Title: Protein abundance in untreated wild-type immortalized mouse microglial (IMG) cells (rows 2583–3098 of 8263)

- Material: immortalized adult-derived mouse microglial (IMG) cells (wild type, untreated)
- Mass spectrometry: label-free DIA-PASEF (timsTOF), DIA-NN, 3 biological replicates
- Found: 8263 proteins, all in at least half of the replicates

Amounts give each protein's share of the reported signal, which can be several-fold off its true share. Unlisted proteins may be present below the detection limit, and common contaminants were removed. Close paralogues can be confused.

gene,accession,abundance (ppm)
Znf687,Q9D2D7,69
Chaf1a,Q9QWF0,69
4931406C07Rik,A0A1L1SSF8,69
Mrpl16,Q99N93,69
Prpsap1,Q9D0M1,69
Pycard,Q9EPB4,69
Skap2,Q3UND0,69
Utp6,Q8VCY6,69
Zc3h18,Q0P678,69
Ndrg1,Q62433,69
Spats2,Q8K1N4,69
Rhot1,Q8BG51,69
Ppif,Q99KR7,69
Ppp2r5a,Q6PD03,69
Ubr7,Q8BU04,69
Pkig,O70139,69
Cstf3,Q99LI7,69
Hax1,O35387,69
Tox4,Q8BU11,69
Cwc15,Q9JHS9,68
Shoc2,O88520,68
Hsd17b8,P50171,68
Atg5,Q99J83,68
Usp8,Q80U87,68
Ube4b,Q9ES00,68
Xab2,Q9DCD2,68
Thumpd3,P97770,68
St3gal1,P54751,68
Eps15,P42567,68
Arhgap11a,Q80Y19,68
Cybc1,Q3TYS2,68
Cyp51a1,Q8K0C4,68
Hmbs,P22907,68
Pcyt2,Q922E4,67
Gne,Q91WG8,67
Cux1,P53564,67
Cbr1,P48758,67
Fastkd5,Q7TMV3,67
Cwf19l1,Q8CI33,67
Nup188,Q6ZQH8,67
Ube2g2,P60605,67
Ints7,Q7TQK1,67
Stk25,Q9Z2W1,67
Abcd3,P55096,67
Man1c1,Q6NXK9,67
Kiaa0319l,Q8K135,67
Ivns1abp,Q920Q8,67
Cuta,Q9CQ89,67
Mre11,Q61216,67
Bcl2l13,P59017,67
Cnpy3,Q9DAU1,67
Ufl1,Q8CCJ3,67
Rabggtb,P53612,67
Pxn,Q8VI36,67
Tes,P47226,67
Arfip1,G5E8V9,67
Iqgap2,Q3UQ44,67
Mapk3,Q63844,67
Sfxn3,Q91V61,66
Scly,Q9JLI6,66
Cdc16,Q8R349,66
Ankrd17,Q99NH0,66
Pcmtd2,Q8BHD8,66
Pip5k1a,P70182,66
Smad2,Q62432,66
Fech,P22315,66
Trrap,Q80YV3,66
Sec23a,Q01405,66
Cops4,O88544,66
Cwc22,Q8C5N3,66
Etfdh,Q921G7,66
Slc16a10,Q3U9N9,66
Csnk2a2,O54833,66
Elp2,Q91WG4,66
Eml2,Q7TNG5,66
Pum2,Q80U58,66
Supv3l1,Q80YD1,66
Wbp2,P97765,66
Mrpl46,Q9EQI8,66
Parvg,Q9ERD8,66
Ndufa2,Q9CQ75,66
Banp,Q8VBU8,66
Ddx31,Q6NZQ2,66
Twf1,Q91YR1,66
Gopc,Q8BH60,66
Prrc2a,Q7TSC1,66
Kdsr,Q6GV12,66
Gtf3c4,Q8BMQ2,66
Cpt1a,P97742,66
Tbc1d17,Q8BYH7,66
Efl1,Q8C0D5,66
Tamm41,Q3TUH1,66
Spout1,Q3UHX9,66
Gclc,P97494,66
Shtn1,Q8K2Q9,66
Coasy,Q9DBL7,66
Map3k5,O35099,66
Septin6,Q9R1T4,66
Lpcat3,Q91V01,65
Setd3,Q91WC0,65
Tyms,P07607,65
Osbpl9,A2A8Z1,65
Ppp2r5c,Q60996,65
Rela,Q04207,65
Pgrmc2,Q80UU9,65
Gga1,Q8R0H9,65
Nub1,P54729,65
Chd8,Q09XV5,65
Fam50a,Q9WV03,65
Ubac1,Q8VDI7,65
Mob4,Q6PEB6,65
Trmt10c,Q3UFY8,65
Xrcc5,P27641,65
Wnk1,P83741,65
Kras,P32883,65
Sfr1,Q8BP27,65
Thsd1,Q9JM61,65
Srp19,G5E8T3,65
Ndc1,Q8VCB1,65
Dtnbp1,Q91WZ8,65
Noc3l,Q8VI84,65
Lima1,Q9ERG0,65
Mapkapk5,O54992,65
Psmg4,P0C7N9,65
Pgm3,Q9CYR6,65
Mthfsd,Q3URQ7,65
Pigt,Q8BXQ2,65
Oas3,Q8VI93,65
Cdk11b,P24788,65
Ptpmt1,Q66GT5,65
Slc35a4,A0A087WQH8,64
Thoc3,Q8VE80,64
Nosip,Q9D6T0,64
Fhl3,Q9R059,64
Gys1,Q9Z1E4,64
Cers6,Q8C172,64
Ciao2a,Q9DCL2,64
Mrps11,Q9DCA2,64
Rbsn,Q80Y56,64
Ube2o,Q6ZPJ3,64
Pcmt1,P23506,64
Acox3,Q9EPL9,64
Ddx50,Q99MJ9,64
3110082I17Rik,A0A0G2JEY4,64
Vps33b,P59016,64
Vwa8,Q8CC88,64
Acsl3,Q9CZW4,64
Gps1,Q99LD4,64
Spag7,Q7TNE3,64
Med14,A2ABV5,64
Anapc7,Q9WVM3,64
Nipbl,Q6KCD5,64
Ech1,O35459,64
Leo1,Q5XJE5,64
Mccc1,Q99MR8,64
Prpf38a,Q4FK66,64
Kif11,Q6P9P6,64
Fads2,Q9Z0R9,64
Chaf1b,Q9D0N7,64
Chchd2,Q9D1L0,64
Yipf5,Q9EQQ2,64
Lsm3,P62311,64
Hagh,Q99KB8,64
Spg21,Q9CQC8,64
Ptgs1,P22437,64
Fads1,Q920L1,64
Cd47,Q61735,63
Papola,Q61183,63
Vamp4,O70480,63
Snx6,Q6P8X1,63
Bphl,Q8R164,63
Ap4e1,Q80V94,63
Wdr91,Q7TMQ7,63
Abcf3,Q8K268,63
Add1,Q9QYC0,63
Cdc34,Q8CFI2,63
Xrcc1,Q60596,63
P2rx4,Q9JJX6,63
Gmpr,Q9DCZ1,63
Rexo4,Q6PAQ4,63
Ociad1,Q9CRD0,63
Atxn2,O70305,63
Tmem230,Q8CIB6,63
Dock10,Q8BZN6,63
Ash2l,Q91X20,63
Ranbp10,Q6VN19,63
Bccip,Q9CWI3,63
Commd3,Q63829,63
Bckdk,O55028,63
Gsk3b,Q9WV60,63
Ep300,B2RWS6,63
Smarcal1,Q8BJL0,63
Inpp1,P49442,63
Trappc3,O55013,63
Dnajb14,Q149L6,63
Parvb,Q9ES46,63
Chd1,P40201,63
Kank2,Q8BX02,62
Mrpl44,Q9CY73,62
Ubqln4,Q99NB8,62
Cdc73,Q8JZM7,62
Rabep2,Q91WG2,62
Pom121,Q8K3Z9,62
Spen,Q62504,62
Srsf4,Q8VE97,62
Stat6,P52633,62
Mrpl27,Q99N92,62
Pop7,Q9DCH2,62
Sting1,Q3TBT3,62
Arfgap1,Q9EPJ9,62
Rassf2,Q8BMS9,62
Zfand6,Q9DCH6,62
Ranbp9,P69566,62
Larp4b,Q6A0A2,62
Prkaa1,Q5EG47,62
Trip12,G5E870,62
Dst,Q91ZU6,62
Ppp4r1,Q8K2V1,62
Mbtd1,Q6P5G3,62
Tspan31,Q9CQ88,62
Arpc5l,Q9D898,62
Polr3a,B2RXC6,62
Smc5,Q8CG46,62
Ube3a,O08759,62
Spi1,P17433,62
Adpgk,Q8VDL4,62
Tmem109,Q3UBX0,62
Mrps35,Q8BJZ4,62
Bckdha,P50136,62
Ndufaf2,Q59J78,62
Herc4,Q6PAV2,61
Uck2,Q99PM9,61
Cd81,P35762,61
Uri1,Q3TLD5,61
Dhrs4,Q99LB2,61
Cfap20,Q8BTU1,61
Rpap3,Q9D706,61
Nubp1,Q9R060,61
Elf2,Q9JHC9,61
Crlf3,Q9Z2L7,61
Ctu1,Q99J10,61
Tapbp,Q9R233,61
Krr1,Q8BGA5,61
Sirt5,Q8K2C6,61
Mien1,Q9CQ86,61
Ercc4,Q9QZD4,61
Znf706,Q9D115,61
R3hcc1l,Q8BJM3,61
Atp11c,Q9QZW0,61
Fdxr,Q61578,61
Ttc33,Q9D6K7,61
Cyth4,Q80YW0,61
Ppwd1,Q8CEC6,61
Pip4k2a,O70172,61
Atg2a,Q6P4T0,61
Pcid2,Q8BFV2,61
Ppme1,Q8BVQ5,61
Rfk,Q8CFV9,61
Vps52,Q8C754,60
Smndc1,Q8BGT7,60
Gcat,O88986,60
Gvin1,Q80SU7,60
Letmd1,Q924L1,60
Mto1,Q923Z3,60
Daglb,Q91WC9,60
Maea,Q4VC33,60
Adprs,Q8CG72,60
Cdk2,P97377,60
P2rx7,Q9Z1M0,60
Qsox2,Q3TMX7,60
Ireb2,Q811J3,60
Dgkz,Q80UP3,60
Rdh13,Q8CEE7,60
Chmp1a,Q921W0,60
Grhpr,Q91Z53,60
Pcyox1,Q9CQF9,60
Ddx51,Q6P9R1,60
Ccdc93,Q7TQK5,60
Ap1g2,O88512,60
Poglut1,Q8BYB9,60
Fxr2,Q9WVR4,60
Rusf1,Q91W34,60
Lpcat1,Q3TFD2,60
Sema6d,Q76KF0,60
Naga,Q9QWR8,60
Coq9,Q8K1Z0,60
Rabif,Q91X96,60
Dhdh,Q9DBB8,60
Amer2,Q8CCJ4,60
Ikzf1,Q03267,59
Nt5c3b,Q3UFY7,59
Macrod1,Q922B1,59
Plscr1,Q9JJ00,59
Lrch4,Q921G6,59
Creb1,Q01147,59
Tmem70,Q921N7,59
Rad50,P70388,59
Tfip11,Q9ERA6,59
Mfap1a/Mfap1b,C0HKD8,59
Actb,P60710,59
Thoc6,Q5U4D9,59
Nmt2,O70311,59
Nhlrc2,Q8BZW8,59
Rps6ka3,P18654,59
Itga5,P11688,59
Prkag1,O54950,59
Polr2f,P61219,59
Tk1,P04184,59
Emc10,Q3TAS6,59
Glrx5,Q80Y14,59
Snip1,Q8BIZ6,59
Ccm2,Q8K2Y9,59
Inf2,Q0GNC1,59
Sumf2,Q8BPG6,59
Cmss1,Q9CZT6,59
Sptbn1,Q62261,59
Nagk,Q9QZ08,59
Tbcc,Q8VCN9,59
Pald1,P70261,59
Ptgr3,Q8BGC4,59
Rbm10,Q99KG3,59
Sh3bgrl2,Q8BG73,58
Snx17,Q8BVL3,58
Anapc1,P53995,58
Spag9,Q58A65,58
Gmfb,Q9CQI3,58
Znf622,Q91VY9,58
Ethe1,Q9DCM0,58
Znf330,Q922H9,58
Btaf1,E9QAE3,58
Slf2,Q6P9P0,58
Dpy30,Q99LT0,58
Morc3,F7BJB9,58
Hace1,Q3U0D9,58
Spast,Q9QYY8,58
Fxn,O35943,58
Dock11,A2AF47,58
Osbpl11,Q8CI95,58
Ubash3b,Q8BGG7,58
Mrpl53,Q9D1H8,58
Ccdc86,Q9JJ89,58
Gigyf2,Q6Y7W8,58
Lemd3,Q9WU40,58
Cc2d1b,Q8BRN9,58
Get4,Q9D1H7,58
Tlr7,P58681,58
Ccdc22,Q9JIG7,58
Rrp36,Q3UFY0,58
Nemf,Q8CCP0,58
Tbpl1,P62340,57
Aldh4a1,Q8CHT0,57
Sec62,Q8BU14,57
Lamtor1,Q9CQ22,57
Exoc6,Q8R313,57
Dhx33,Q80VY9,57
Lgals3bp,Q07797,57
Sf3b6,P59708,57
Otud4,B2RRE7,57
Ppt2,O35448,57
Dera,Q91YP3,57
Psph,Q99LS3,57
Lars2,Q8VDC0,57
Zcchc9,Q8R1J3,57
Scfd1,Q8BRF7,57
Dohh,Q99LN9,57
Ptp4a2,O70274,57
Upf2,A2AT37,57
Rab3gap1,Q80UJ7,57
Polr3b,P59470,57
FRRS1,Q8K385,57
Fcf1,Q9CTH6,57
Vps18,Q8R307,57
Map3k19,E9Q3S4,57
Bcl7b,Q921K9,57
Pcyox1l,Q8C7K6,57
Ckap4,Q8BMK4,57
Fmr1,P35922,57
Ddx41,Q91VN6,57
Idnk,Q8R0J8,57
Qki,Q9QYS9,57
Bag1,Q60739,57
Gstz1,Q9WVL0,57
Gbe1,Q9D6Y9,57
Utp25,Q8BTT6,57
Rnaseh2a,Q9CWY8,57
Pold2,O35654,57
Tspo,P50637,57
Rnaseh2b,Q80ZV0,57
Mical1,Q8VDP3,57
Pnkp,Q9JLV6,57
Senp3,Q9EP97,57
Emc4,Q9CZX9,57
Stk38,Q91VJ4,57
Oxr1,Q4KMM3,57
Dcaf1,Q80TR8,57
Cers5,Q9D6K9,57
Gemin4,Q6P6L6,57
Gabarapl2,P60521,57
Steep1,Q8VDP2,57
Rab9a,Q9R0M6,57
Gtf3c2,Q8BL74,57
Rmdn3,Q3UJU9,56
Pecr,Q99MZ7,56
Prrc2b,Q7TPM1,56
Ugdh,O70475,56
Dus3l,Q91XI1,56
Rif1,Q6PR54,56
Terf2,O35144,56
Timm17b,Q9Z0V7,56
Washc4,Q3UMB9,56
Cnnm3,Q32NY4,56
Ppp2r5d,Q7TNL5,56
Tmem68,Q9D850,56
Ube3c,Q80U95,56
Unc119b,Q8C4B4,56
Ctdp1,Q7TSG2,56
Icam2,P35330,56
Trmt61a,Q80XC2,56
C4b,P01029,56
Srfbp1,Q9CZ91,56
Akap9,Q70FJ1,56
Speg,Q62407,56
Tmem87a,Q8BXN9,56
Ppp6r1,Q7TSI3,56
Ube2h,P62257,56
Selenof,Q9ERR7,56
Atg2b,Q80XK6,56
Alg8,Q6P8H8,56
Akap10,O88845,56
Pter,Q60866,56
Pakap,O54931,56
Fyb1,O35601,56
Paxbp1,P58501,55
Pdk1,Q8BFP9,55
Fgd2,Q8BY35,55
Synj1,Q8CHC4,55
Arsb,P50429,55
Pts,Q9R1Z7,55
Tsc2,Q61037,55
Emc6,Q9CQW0,55
Adat1,Q9JHI2,55
Dync1li2,Q6PDL0,55
Pla2g15,Q8VEB4,55
Zw10,O54692,55
Pgap1,Q3UUQ7,55
Alg2,Q9DBE8,55
Cbr4,Q91VT4,55
Mtnd1,P03888,55
Eef1akmt4,P0DPE0,55
Armc10,Q9D0L7,55
Eps15l1,Q60902,55
Stam2,O88811,55
Mccc2,Q3ULD5,55
Atl2,Q6PA06,55
Adam17,Q9Z0F8,55
Rad17,Q6NXW6,55
Selenoi,Q80TA1,55
Alg9,Q8VDI9,55
Smarcad1,Q04692,55
Cdk9,Q99J95,55
Eipr1,Q8K0G5,55
Ccdc137,Q8R0K4,55
Lancl1,O89112,55
Ift22,Q9DAI2,55
Rptor,Q8K4Q0,55
Alms1,Q8K4E0,55
Ncoa3,O09000,55
Arid1a,A2BH40,55
Thg1l,Q9CY52,55
S100a10,P08207,55
Mtch1,Q791T5,55
Tmod3,Q9JHJ0,55
Zzef1,Q5SSH7,55
Nudcd3,Q8R1N4,55
Fam98b,Q80VD1,55
Strn4,P58404,55
Dcaf7,P61963,55
Gm2a,Q60648,55
Acyp1,P56376,55
Arfgef1,G3X9K3,55
Fdx2,Q9CPW2,55
Cdk5rap3,Q99LM2,55
Tmem19,Q91W52,54
Brcc3,P46737,54
Mrps25,Q9D125,54
Wls,Q6DID7,54
Aurkaip1,Q9DCJ7,54
Eif2d,Q61211,54
Coa7,Q921H9,54
Pofut1,Q91ZW2,54
Kif13b,A0A286YCV9,54
Trappc11,B2RXC1,54
Smap1,Q91VZ6,54
Nt5dc1,Q8C5P5,54
Klhl9,Q6ZPT1,54
Clpb,Q60649,54
Atg101,Q9D8Z6,54
Lhfpl2,Q8BGA2,54
Akap1,O08715,54
Ctu2,Q3U308,54
Ifi35,Q9D8C4,54
Aurkb,O70126,54
Cryz,P47199,54
Adgre1,Q61549,54
Mroh1,E0CZ22,54
Htatsf1,Q8BGC0,54
Mrpl18,Q9CQL5,54
Chp1,P61022,54
Rbm27,Q5SFM8,54
Txnl4a,P83877,54
Dhx34,Q9DBV3,54
Mvb12a,Q78HU3,54
Ergic3,Q9CQE7,54
Ist1,Q9CX00,54
Myo15a,Q9QZZ4,54
Pigk,Q9CXY9,54